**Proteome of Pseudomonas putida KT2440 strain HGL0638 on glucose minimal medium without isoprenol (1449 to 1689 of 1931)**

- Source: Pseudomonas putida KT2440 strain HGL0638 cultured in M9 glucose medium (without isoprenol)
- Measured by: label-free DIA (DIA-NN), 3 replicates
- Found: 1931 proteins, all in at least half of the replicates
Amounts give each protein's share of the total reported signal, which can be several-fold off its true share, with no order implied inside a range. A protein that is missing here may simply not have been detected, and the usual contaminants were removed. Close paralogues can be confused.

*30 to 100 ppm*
gene	protein_id	protein_name
apaH	Q88QT8	Bis(5'-nucleosyl)-tetraphosphatase, symmetrical
cioA	Q88E17	Ubiquinol oxidase subunit I, cyanide insensitive
cmaX	Q88L50	CmaX protein
cobJ	Q88DJ9	Precorrin-3B C17-methyltransferase
codA	Q88I13	Cytosine deaminase / isoguanine deaminase
czcR-I	Q88RV0	Two component heavy metal response regulator
dctA	Q88NL9	C4-dicarboxylate transport protein
flgK	Q88ES2	Flagellar hook-associated protein 1
fliD	Q88ES7	Flagellar hook-associated protein 2
folK	Q88DX0	2-amino-4-hydroxy-6-hydroxymethyldihydropteridine pyrophosphokinase
fruK	Q88PQ4	Phosphofructokinase
ftsK	Q88FS8	DNA translocase FtsK
hpd	Q88HC7	4-hydroxyphenylpyruvate dioxygenase
hslR	Q88R83	Heat shock protein 15
hutG	Q88D00	N-formylglutamate deformylase
nadD	Q88DL5	Probable nicotinate-nucleotide adenylyltransferase
nudL	Q88MW5	NUDIX hydrolase with low 3-phosphohydroxypyruvate phosphatase activity
PP_0408	Q88QT0	Hydrolase or acyltransferase
PP_0439	Q88QP9	Sporulation domain-containing protein
PP_0594	Q88QA0	Transcriptional regulator, TetR family
PP_0772	Q88PS6	Metallo-beta-lactamase family protein
PP_1013	Q88P40	histidine kinase
PP_1201	Q88NK6	Bacterial virulence domain-containing protein
PP_1747	Q88M28	UPF0270 protein PP_1747
PP_1824	Q88LV3	Smr domain protein
PP_2003	Q88LD2	Lipoprotein
PP_2043	Q88L92	DUF1329 domain-containing protein
PP_2141	Q88KZ7	Uncharacterized protein
PP_2213	Q88KS6	Acyl-CoA synthetase
PP_2930	Q88IR9	L-serine ammonia-lyase
PP_3602	Q88GW5	2,5-dioxovalerate dehydrogenase
PP_3758	Q88GG6	histidine kinase
PP_4054	Q88FN5	DUF2934 domain-containing protein
PP_4200	Q88F98	Solute-binding protein family 3/N-terminal domain-containing protein
PP_4503	Q88EG2	DNA-binding response regulator
PP_4668	Q88E00	Transcriptional regulator, LysR family
PP_4786	Q88DN8	DUF1820 family protein
PP_4834	Q88DJ1	SPFH domain/Band 7 family protein
PP_4923	Q88DA4	Outer membrane efflux protein
PP_4939	Q88D88	Glycosyltransferase family 2 protein
PP_5212	Q88CG9	Oxidoreductase, iron-sulfur-binding
quiC1	Q88JU3	3-dehydroshikimate dehydratase
rbsD	Q88K33	D-ribose pyranase
rlmJ	Q88D82	Ribosomal RNA large subunit methyltransferase J
rppH	Q88CN4	RNA pyrophosphohydrolase
rsgA	Q88DC4	Small ribosomal subunit biogenesis GTPase RsgA
rsmE	Q88D43	Ribosomal RNA small subunit methyltransferase E
tatD	Q88KH9	Mg-dependent cytoplasmic DNase / RNase
tsaC	Q88RQ9	Threonylcarbamoyl-AMP synthase
ttg2E	Q88P90	Toluene-tolerance protein
ycaC-I	Q88PY7	Hydrolase
yfiH	Q88Q72	Purine nucleoside phosphorylase
yrpB	Q88G98	Nitronate monooxygenase

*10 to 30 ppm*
symbol	protein_id	description
allA	P59285	Ureidoglycolate lyase
amaB	Q88CC3	aldehyde dehydrogenase (NAD(+))
arcD	Q88P51	
aspC	Q88GK0	
bioH	Q88QX0	Pimeloyl-[acp] methyl ester esterase
clpS	Q88FS4	ATP-dependent Clp protease adapter protein ClpS
cmoA	Q88MX7	Carboxy-S-adenosyl-L-methionine synthase
cobB	Q88MA1	Hydrogenobyrinate a,c-diamide synthase
creA	Q88Q06	
ctpH	Q88L17	Methyl-accepting chemotaxis protein CtpH
cusF	Q88BZ5	Probable exported copper efflux protein
cysQ	Q88R73	3'(2'),5'-bisphosphate nucleotidase CysQ
cysZ	Q88PR3	Sulfate transporter CysZ
dadX	Q88CB2	Alanine racemase, catabolic
davA	Q88QV2	5-aminopentanamidase
dctD-I	Q88R71	HTH-type transcriptional regulatory protein TyrR
dctD-II	Q88NY7	C4-dicarboxylate transport transcriptional regulatory protein
dedD	Q88LD7	Cell division protein
dnaQ	Q88FF6	DNA polymerase III subunit epsilon
epd	Q88D63	Erythrose-4-phosphate dehydrogenase
eutC	Q88QF2	Ethanolamine ammonia-lyase small subunit
exaE	Q88JH7	Transcriptional activator protein ExaE
fadBA	Q88KS5	3-hydroxyacyl-CoA dehydrogenase type-2
fau	Q88CH8	5-formyltetrahydrofolate cyclo-ligase
fdoH	Q88QK1	Formate dehydrogenase iron-sulfur subunit
fdxA	P0A122	Ferredoxin 1
fis	Q88DK4	
glgB	Q88FN1	1,4-alpha-glucan branching enzyme GlgB
glgE	Q88FM9	Alpha-1,4-glucan:maltose-1-phosphate maltosyltransferase
glnQ	Q88D07	Glutamine transport ATP-binding protein GlnQ
gluQ	Q88DX4	Glutamyl-Q tRNA(Asp) synthetase
gstA	Q88NP5	Protein GstA
htrG	Q88GT6	Signal transduction protein
ivd	Q88FM5	Isovaleryl-CoA dehydrogenase, mitochondrial
kefA	Q88CW3	Mechanosensitive channel protein, intermediate (Smaller, MscS-like) conductance, K+ efflux
kgtP	Q88N16	Alpha-ketoglutarate permease
lctP	Q88DT4	
lolC	Q88KY5	LolC
lolE	Q88KY3	Lipoprotein releasing system, permease protein
lpd3	Q88C17	
lptC	Q88P97	Lipopolysaccharide export system protein LptC
lrp	Q88CB0	Leucine-responsive regulatory protein
metY	Q88JW9	
mlaE	Q88P93	Intermembrane phospholipid transport system permease protein MlaE
moeB	Q88PW3	Molybdopterin-synthase adenylyltransferase
mtnA	Q88M09	Methylthioribose-1-phosphate isomerase
mucA	Q88MZ0	Sigma factor AlgU negative regulatory protein
nicR	Q88FY0	HTH-type transcriptional repressor NicR
paaX	Q88HR7	DNA-binding transcriptional repressor PaaX(Phenylacetyl-CoA)
pabB	Q88KG1	aminodeoxychorismate synthase
pcaY	Q88JK6	Methyl-accepting chemotaxis protein PcaY
pcm	Q88MF0	Protein-L-isoaspartate O-methyltransferase
pdxA	Q88QT5	4-hydroxythreonine-4-phosphate dehydrogenase
phrB	Q88PV9	
pncC	Q88ME5	NMN amidohydrolase
potF-II	Q88I54	Putrescine-binding periplasmic protein
PP_0058	Q88RS1	1-acyl-sn-glycerol-3-phosphate acyltransferase
PP_0139	Q88RJ0	Lipoprotein
PP_0215	Q88RB8	Response regulator
PP_0242	Q88R91	Transcriptional regulator, TetR family
PP_0280	Q88R54	Arginine ABC transporter permease protein ArtM
PP_0319	Q88R15	Uncharacterized protein
PP_0333	Q88R01	Retropepsin-like aspartic endopeptidase domain-containing protein
PP_0347	Q88QY7	Serine/threonine protein kinase
PP_0576	Q88QB8	Lipoprotein
PP_0587	Q88QA7	3-phosphoglycerate kinase
PP_0637	Q877Q0	Transposase
PP_0707	Q88PZ1	Membrane protein
PP_0749	Q88PU9	Uncharacterized protein
PP_0887	Q88PG3	histidine kinase
PP_0893	Q88PF7	ThiJ/PfpI family protein
PP_0914	Q88PD6	cyclic-guanylate-specific phosphodiesterase
PP_0918	Q88PD2	3-beta hydroxysteroid dehydrogenase/isomerase family protein
PP_0939	Q88PB1	Carbon-nitrogen hydrolase family protein
PP_0971	Q88P82	SnoaL-like domain-containing protein
PP_1056	Q88NZ7	Iron-chelator utilization protein
PP_1062	Q88NZ1	MutT/nudix family protein
PP_1218	Q88NI9	Acyl-CoA thioesterase
PP_1230	Q88NH9	DUF945 domain-containing protein
PP_1262	Q88NF0	LysR family transcriptional regulator
PP_1274	Q88ND8	Oxidoreductase, short-chain dehydrogenase/reductase family
PP_1310	Q88NA2	Serine aminopeptidase S33 domain-containing protein
PP_1359	Q88N57	Membrane protein FxsA
PP_1395	Q88N21	Transcriptional regulator, AraC family
PP_1412	Q88N06	3-hydroxyisobutyryl-CoA hydrolase
PP_1418	Q88N00	Tricarboxylate transport protein TctC
PP_1442	Q88MX6	Proteinase inhibitor I42 chagasin domain-containing protein
PP_1498	Q88MS1	Lipoprotein
PP_1502	Q88MR7	OmpA family protein
PP_1523	Q88MP7	Uncharacterized protein
PP_1633	Q88ME0	Quorum-sensing-regulated virulence factor
PP_1647	Q88MC6	DUF306 domain-containing protein
PP_1648	Q88MC5	Uncharacterized protein
PP_1759	Q88M16	DSBA-like thioredoxin domain-containing protein
PP_1790	Q88LY6	Acylneuraminate cytidylyltransferase
PP_1822	Q88LV5	GST N-terminal domain-containing protein
PP_1865	Q877V8	Transposase
PP_1898	Q88LN1	MotA/TolQ/ExbB proton channel family protein
PP_1928	Q88LK3	Arsenate reductase
PP_2016	Q88LB9	DUF2797 domain-containing protein
PP_2032	Q88LA3	ATPase
PP_2036	Q88L99	4-hydroxy-tetrahydrodipicolinate synthase
PP_2296	Q88KJ4	MarR family transcriptional regulator
PP_2330	Q88KG0	ATP-grasp domain-containing protein
PP_2356	Q88KD4	histidine kinase
PP_2424	Q88K67	RNA 2',3'-cyclic phosphodiesterase
PP_2436	Q88K55	Transcriptional regulator, LysR family
PP_2475	Q88K18	Transcriptional regulator, TetR family
PP_2491	Q88K02	ThiJ/PfpI family protein
PP_2552	Q88JU5	DOPA decarboxylase
PP_2628	Q88JM1	Uncharacterized ABC transporter ATP-binding protein HI_1051
PP_2701	Q88JE8	Transcriptional regulator, LysR family
PP_2884	Q88IW5	XRE family transcriptional regulator
PP_3106	Q88I93	Uncharacterized protein
PP_3128	Q88I73	non-specific protein-tyrosine kinase
PP_3145	Q88I56	DUF3313 domain-containing protein
PP_3192	Q88I10	YheO domain-containing protein
PP_3227	Q88HX6	Transcriptional regulator, LysR family
PP_3361	Q88HJ5	Aminotransferase
PP_3406	Q88HF3	Acetyltransferase, GNAT family
PP_3534	Q88H31	Transcriptional regulator, LysR family
PP_3610	Q88GV7	DNA alkylation repair protein
PP_3691	Q88GN0	DNA helicase-related protein
PP_3706	Q88GL5	ATP-grasp fold RimK-type domain-containing protein
PP_3757	Q88GG7	Chemotaxis protein CheY
PP_3762	Q88GG2	Response regulator
PP_3788	Q88GD6	Non-ribosomal peptide synthetase
PP_3901	Q88G25	DUF1654 domain-containing protein
PP_4114	Q88FI2	ATP-binding protein
PP_4156	Q88FE1	Transcriptional regulator, LysR family
PP_4197	Q88FA1	Transcriptional regulator, GntR family
PP_4199	Q88F99	Lipoprotein
PP_4295	Q88F05	TetR family transcriptional regulator
PP_4308	Q88EZ2	Transcriptional regulator, AsnC family
PP_4505	Q88EG0	histidine kinase
PP_4574	Q88E92	VWA domain-containing protein
PP_4579	Q88E87	Transcriptional regulator, LysR family
PP_4590	Q88E76	YcgL domain-containing protein PP_4590
PP_4601	Q88E66	Transcriptional regulator, LysR family
PP_4652	Q88E16	Membrane protein
PP_4681	Q88DY7	YqcC-like domain-containing protein
PP_4689	Q88DX9	Heme/hemin ABC transporter, periplasmic heme/hemin-binding protein
PP_4785	Q88DN9	Sel1 repeat family protein
PP_4888	Q88DD9	Methyl-accepting chemotaxis transducer
PP_4916	Q88DB1	Esterase
PP_4933	Q88D94	Metal ABC transporter ATPase
PP_4961	Q88D66	Lipoprotein
PP_5010	Q88D18	Polyhydroxyalkanoic acid system protein
PP_5034	Q88CZ5	Uncharacterized 21.2 kDa protein in hutC 3'region
PP_5039	Q88CZ0	DUF924 domain-containing protein
PP_5057	Q88CX3	Peptidase, M23/M37 family
PP_5157	Q88CM3	Solute-binding protein family 3/N-terminal domain-containing protein
PP_5337	Q88C46	LysR family transcriptional regulator
PP_5345	Q88C38	Acetyltransferase, GNAT family
PP_5382	Q88C01	Exported protein
pstB2	Q88C57	Phosphate import ATP-binding protein PstB 2
ptsN	Q88PA0	Phosphotransferase system enzyme IIA, regulation of potassium transport
pucL	Q88F12	2-oxo-4-hydroxy-4-carboxy-5-ureidoimidazoline decarboxylase
puuA-II	Q88C84	Glutamate-putrescine ligase
puuE	Q88F13	Allantoinase
rbsR	Q88K35	DNA-binding transcriptional repressor
recC	Q88DZ4	RecBCD enzyme subunit RecC
recG	Q88C73	ATP-dependent DNA helicase RecG
rep	Q88CB7	ATP-dependent DNA helicase Rep
ribC	Q88IT3	Riboflavin synthase
rlmD	Q88MB9	23S rRNA (uracil(1939)-C(5))-methyltransferase RlmD
rlmF	Q88P77	Ribosomal RNA large subunit methyltransferase F
rlmG	Q88E20	Ribosomal RNA large subunit methyltransferase G
rlmH	Q88DL7	Ribosomal RNA large subunit methyltransferase H
rlpA	Q88DM1	Endolytic peptidoglycan transglycosylase RlpA
rnhA	Q88FF5	Ribonuclease HI
ruvA	Q88NJ1	Holliday junction branch migration complex subunit RuvA
selA	Q88QJ8	L-seryl-tRNA(Sec) selenium transferase
selU	Q88PM7	tRNA 2-selenouridine synthase
sixA	Q88FD1	Phosphohistidine phosphatase SixA
ssuE	Q88R97	FMN reductase (NADPH)
tam	Q88JV2	Trans-aconitate methyltransferase
tesA	Q88KH2	Acyl-CoA thioesterase I/protease I/lysophospholipase L1
trpF	Q88LE0	N-(5'-phosphoribosyl)anthranilate isomerase
tsaB	Q88MR3	tRNA threonylcarbamoyladenosine biosynthesis protein TsaB
ttgC	Q88N32	Probable efflux pump outer membrane protein TtgC
uhpA	Q88QS8	DNA-binding response regulator UhpA
wbpM	Q88LX2	Polysaccharide biosynthesis protein
yciO	Q88EG5	Maturation enzyme
yejF	Q88FE7	ABC-type dipeptide transporter
yfhM	Q88QC4	Alpha-2-macroglobulin
yrfG	Q88R75	Purine nucleotidase
zwfB	Q88FP7	Glucose-6-phosphate 1-dehydrogenase